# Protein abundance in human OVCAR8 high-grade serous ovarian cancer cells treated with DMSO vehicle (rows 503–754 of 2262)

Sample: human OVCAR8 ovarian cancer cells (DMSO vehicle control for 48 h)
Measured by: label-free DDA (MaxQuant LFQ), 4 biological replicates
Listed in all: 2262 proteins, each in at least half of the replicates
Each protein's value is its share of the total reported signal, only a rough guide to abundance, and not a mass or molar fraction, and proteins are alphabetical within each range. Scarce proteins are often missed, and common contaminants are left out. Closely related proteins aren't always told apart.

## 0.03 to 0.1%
gene_name	name
AARS1	Alanine--tRNA ligase, cytoplasmic
ATP2A2	Sarcoplasmic/endoplasmic reticulum calcium ATPase 2
BUB3	Mitotic checkpoint protein BUB3
CSRP1	Cysteine and glycine-rich protein 1
DNAJA1	DnaJ homolog subfamily A member 1
ELOB	Elongin-B
ERLIN2	Erlin-2
ESD	S-formylglutathione hydrolase
ESYT1	Extended synaptotagmin-1
FBL	rRNA 2'-O-methyltransferase fibrillarin
FDPS	Farnesyl pyrophosphate synthase
FKBP4	Peptidyl-prolyl cis-trans isomerase FKBP4
GSTM3	Glutathione S-transferase Mu 3
HSP90AB2P	Putative heat shock protein HSP 90-beta 2
IL18	Interleukin-18
IQGAP1	Ras GTPase-activating-like protein IQGAP1
KPNA2	Importin subunit alpha-1
LAMP1	Lysosome-associated membrane glycoprotein 1
MCM2	DNA replication licensing factor MCM2
MCM6	DNA replication licensing factor MCM6
MSN	Moesin
MT-CO2	Cytochrome c oxidase subunit 2
NQO1	NAD(P)H dehydrogenase [quinone] 1
PAFAH1B1	Platelet-activating factor acetylhydrolase IB subunit beta
PKN2	Serine/threonine-protein kinase N2
PLEC	Plectin
PRDX2	Peroxiredoxin-2
PSMA2	Proteasome subunit alpha type-2
PSME2	Proteasome activator complex subunit 2
RAB2A	Ras-related protein Rab-2A
RALY	RNA-binding protein Raly
RARS1	Arginine--tRNA ligase, cytoplasmic
RBBP7	Histone-binding protein RBBP7
RPA1	Replication protein A 70 kDa DNA-binding subunit
RUVBL1	RuvB-like 1
SDHA	Succinate dehydrogenase [ubiquinone] flavoprotein subunit, mitochondrial
SERBP1	SERPINE1 mRNA-binding protein 1
SLC3A2	Amino acid transporter heavy chain SLC3A2
SQSTM1	Sequestosome-1
SSR4	Translocon-associated protein subunit delta
UBE2V2	Ubiquitin-conjugating enzyme E2 variant 2
ZYX	Zyxin

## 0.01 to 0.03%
symbol	description
ABCE1	ATP-binding cassette sub-family E member 1
ABCF1	ATP-binding cassette sub-family F member 1
ACADM	Medium-chain specific acyl-CoA dehydrogenase, mitochondrial
ACAT1	Acetyl-CoA acetyltransferase, mitochondrial
ACOT7	Cytosolic acyl coenzyme A thioester hydrolase
ACSL3	Fatty acid CoA ligase Acsl3
ACTL6A	Actin-like protein 6A
ACTR3	Actin-related protein 3
ADISSP	Adipose-secreted signaling protein
ADK	Adenosine kinase
AHNAK2	Protein AHNAK2
AK2	Adenylate kinase 2, mitochondrial
ANP32E	Acidic leucine-rich nuclear phosphoprotein 32 family member E
ANXA3	Annexin A3
ANXA8	Annexin A8
AP2B1	AP-2 complex subunit beta
APEH	Acylamino-acid-releasing enzyme
API5	Apoptosis inhibitor 5
ARPC2	Actin-related protein 2/3 complex subunit 2
ATIC	Bifunctional purine biosynthesis protein ATIC
ATL3	Atlastin-3
ATP1B3	Sodium/potassium-transporting ATPase subunit beta-3
ATP5PB	ATP synthase peripheral stalk subunit b, mitochondrial
ATP5PO	ATP synthase peripheral stalk subunit OSCP, mitochondrial
BRIX1	Ribosome biogenesis protein BRX1 homolog
C1QBP	Complement component 1 Q subcomponent-binding protein, mitochondrial
CAD	Multifunctional protein CAD
CALD1	Caldesmon
CAND1	Cullin-associated NEDD8-dissociated protein 1
CAPN2	Calpain-2 catalytic subunit
CBR1	Carbonyl reductase [NADPH] 1
CD81	CD81 antigen
CDK1	Cyclin-dependent kinase 1
CFL2	Cofilin-2
CHTOP	Chromatin target of PRMT1 protein
CMPK1	UMP-CMP kinase
COPB1	Coatomer subunit beta
CORO1B	Coronin-1B
COX4I1	Cytochrome c oxidase subunit 4 isoform 1, mitochondrial
CRK	Adapter molecule crk
CTNNA1	Catenin alpha-1
CTNNBL1	Beta-catenin-like protein 1
CTSD	Cathepsin D
CTSZ	Cathepsin Z
CYB5R3	NADH-cytochrome b5 reductase 3
CYRIB	CYFIP-related Rac1 interactor B
DCTN2	Dynactin subunit 2
DDOST	Dolichyl-diphosphooligosaccharide--protein glycosyltransferase 48 kDa subunit
DDT/DDTL	D-dopachrome decarboxylase
DDX39A	ATP-dependent RNA helicase DDX39A
DDX3X/DDX3Y	ATP-dependent RNA helicase DDX3X
DDX6	Probable ATP-dependent RNA helicase DDX6
DLAT	Dihydrolipoyllysine-residue acetyltransferase component of pyruvate dehydrogenase complex, mitochondrial
DLST	Dihydrolipoyllysine-residue succinyltransferase component of 2-oxoglutarate dehydrogenase complex, mitochondrial
DSTN	Destrin
DUT	Deoxyuridine 5'-triphosphate nucleotidohydrolase, mitochondrial
ECHS1	Enoyl-CoA hydratase, mitochondrial
EIF3A	Eukaryotic translation initiation factor 3 subunit A
EIF3B	Eukaryotic translation initiation factor 3 subunit B
EIF3D	Eukaryotic translation initiation factor 3 subunit D
EIF3L	Eukaryotic translation initiation factor 3 subunit L
EIF4E	Eukaryotic translation initiation factor 4E
EIF4G1	Eukaryotic translation initiation factor 4 gamma 1
EIF4G2	Eukaryotic translation initiation factor 4 gamma 2
EIF5B	Eukaryotic translation initiation factor 5B
ELOC	Elongin-C
ERH	Enhancer of rudimentary homolog
ETF1	Eukaryotic peptide chain release factor subunit 1
F3	Tissue factor
FAM50A	Protein FAM50A
FEN1	Flap endonuclease 1
FN1	Fibronectin
FUBP1	Far upstream element-binding protein 1
FUBP3	Far upstream element-binding protein 3
FXR2	RNA-binding protein FXR2
GART	Trifunctional purine biosynthetic protein adenosine-3
GFPT1	Glutamine--fructose-6-phosphate aminotransferase [isomerizing] 1
GLUD1/GLUD2	Glutamate dehydrogenase 1, mitochondrial
GNAS	Guanine nucleotide-binding protein G(s) subunit alpha isoforms short
GNPNAT1	Glucosamine 6-phosphate N-acetyltransferase
GOT1	Aspartate aminotransferase, cytoplasmic
GPX1	Glutathione peroxidase 1
GRHPR	Glyoxylate reductase/hydroxypyruvate reductase
GSTO1	Glutathione S-transferase omega-1
GTF2I	General transcription factor II-I
H0YHG0	DnaJ homolog subfamily C member 14
H1-0	Histone H1.0
HADHA	Trifunctional enzyme subunit alpha, mitochondrial
HADHB	Trifunctional enzyme subunit beta, mitochondrial
HAT1	Histone acetyltransferase type B catalytic subunit
HDAC2	Histone deacetylase 2
HDLBP	Vigilin
HNRNPA0	Heterogeneous nuclear ribonucleoprotein A0
HNRNPUL2	Heterogeneous nuclear ribonucleoprotein U-like protein 2
HPRT1	Hypoxanthine-guanine phosphoribosyltransferase
HSD17B10	3-hydroxyacyl-CoA dehydrogenase type-2
IGF2BP1	Insulin-like growth factor 2 mRNA-binding protein 1
IPO7	Importin-7
ITGB1	Integrin beta-1
JPT2	Jupiter microtubule associated homolog 2
KIF5B	Kinesin-1 heavy chain
KTN1	Kinectin
LIMA1	LIM domain and actin-binding protein 1
LTA4H	Leukotriene A-4 hydrolase
LUC7L3	Luc7-like protein 3
MAGOH	Protein mago nashi homolog
MARS1	Methionine--tRNA ligase, cytoplasmic
MCM3	DNA replication licensing factor MCM3
MCM4	DNA replication licensing factor MCM4
MCM5	DNA replication licensing factor MCM5
MCM7	DNA replication licensing factor MCM7
MMS19	MMS19 nucleotide excision repair protein homolog
MRPL4	Large ribosomal subunit protein uL4m
MT1E	Metallothionein-1E
MTAP	S-methyl-5'-thioadenosine phosphorylase
MTCH2	Mitochondrial carrier homolog 2
MYH10	Myosin-10
MYOF	Myoferlin
NAA15	N-alpha-acetyltransferase 15, NatA auxiliary subunit
NANS	N-acetylneuraminate-9-phosphate synthase
NASP	Nuclear autoantigenic sperm protein
NCBP1	Nuclear cap-binding protein subunit 1
NHERF1	Na(+)/H(+) exchange regulatory cofactor NHE-RF1
NMT1	Glycylpeptide N-tetradecanoyltransferase 1
NOP56	Nucleolar protein 56
NOP58	Nucleolar protein 58
NPEPPS	Puromycin-sensitive aminopeptidase
NUTF2	Nuclear transport factor 2
PAFAH1B2	Platelet-activating factor acetylhydrolase IB subunit alpha2
PAFAH1B3	Platelet-activating factor acetylhydrolase IB subunit alpha1
PDCD6IP	Programmed cell death 6-interacting protein
PDHB	Pyruvate dehydrogenase E1 component subunit beta, mitochondrial
PDLIM7	PDZ and LIM domain protein 7
PIN1	Peptidyl-prolyl cis-trans isomerase NIMA-interacting 1
PITPNB	Phosphatidylinositol transfer protein beta isoform
PLS3	Plastin-3
PPIF	Peptidyl-prolyl cis-trans isomerase F, mitochondrial
PPIL1	Peptidyl-prolyl cis-trans isomerase-like 1
PPP1CB	Serine/threonine-protein phosphatase PP1-beta catalytic subunit
PPP1CC	Serine/threonine-protein phosphatase PP1-gamma catalytic subunit
PPP2CB/PPP2CA	Serine/threonine-protein phosphatase 2A catalytic subunit beta isoform
PRMT1	Protein arginine N-methyltransferase 1
PRPF19	Pre-mRNA-processing factor 19
PRPF8	Pre-mRNA-processing-splicing factor 8
PSAT1	Phosphoserine aminotransferase
PSMC3	26S proteasome regulatory subunit 6A
PSMC4	26S proteasome regulatory subunit 6B
PSMD1	26S proteasome non-ATPase regulatory subunit 1
PSMD11	26S proteasome non-ATPase regulatory subunit 11
PSMD14	26S proteasome non-ATPase regulatory subunit 14
PSMD6	26S proteasome non-ATPase regulatory subunit 6
PSME3	Proteasome activator complex subunit 3
PURA	Transcriptional activator protein Pur-alpha
RAB10	Ras-related protein Rab-10
RANGAP1	Ran GTPase-activating protein 1
RBM14	RNA-binding protein 14
RNH1	Ribonuclease inhibitor
RPA2	Replication protein A 32 kDa subunit
RPA3	Replication protein A 14 kDa subunit
RTCB	RNA-splicing ligase RtcB homolog
RTRAF	RNA transcription, translation and transport factor protein
SAE1	SUMO-activating enzyme subunit 1
SAFB	Scaffold attachment factor B1
SCAMP1	Secretory carrier-associated membrane protein 1
SCCPDH	Saccharopine dehydrogenase-like oxidoreductase
SEC23A	Protein transport protein Sec23A
SERPINB6	Serpin B6
SF3B2	Splicing factor 3B subunit 2
SLIRP	SRA stem-loop-interacting RNA-binding protein, mitochondrial
SMAP	Small acidic protein
SMS	Spermine synthase
SNRNP200	U5 small nuclear ribonucleoprotein 200 kDa helicase
SNRPB/SNRPN	Small nuclear ribonucleoprotein-associated proteins B and B'
SNX2	Sorting nexin-2
SNX6	Sorting nexin-6
SPCS1	Signal peptidase complex subunit 1
SPTAN1	Spectrin alpha chain, non-erythrocytic 1
SRI	Sorcin
SRP9	Signal recognition particle 9 kDa protein
SRSF9	Serine/arginine-rich splicing factor 9
SSB	Lupus La protein
SSRP1	FACT complex subunit SSRP1
STRAP	Serine-threonine kinase receptor-associated protein
SUMO1	Small ubiquitin-related modifier 1
SURF4	Surfeit locus protein 4
TARS1	Threonine--tRNA ligase 1, cytoplasmic
TAX1BP3	Tax1-binding protein 3
TGM2	Protein-glutamine gamma-glutamyltransferase 2
THRAP3	Thyroid hormone receptor-associated protein 3
TK1	Thymidine kinase, cytosolic
TMED10	Transmembrane emp24 domain-containing protein 10
TMED9	Transmembrane emp24 domain-containing protein 9
TMSB10	Thymosin beta-10
TOP1	DNA topoisomerase 1
TPD52	Tumor protein D52
TSFM	Elongation factor Ts, mitochondrial
TSN	Translin
TTC1	Tetratricopeptide repeat protein 1
TUBB3	Tubulin beta-3 chain
TXNDC17	Thioredoxin domain-containing protein 17
U2AF2	Splicing factor U2AF 65 kDa subunit
UBE2L3/UBE2L5	Ubiquitin-conjugating enzyme E2 L3
UBE2M	NEDD8-conjugating enzyme Ubc12
UBE2N/UBE2NL	Ubiquitin-conjugating enzyme E2 N
UQCRB	Cytochrome b-c1 complex subunit 7
VAMP3/VAMP2	Vesicle-associated membrane protein 3
VPS35	Vacuolar protein sorting-associated protein 35
WARS1	Tryptophan--tRNA ligase, cytoplasmic
WDR77	Methylosome protein WDR77
XPO1	Exportin-1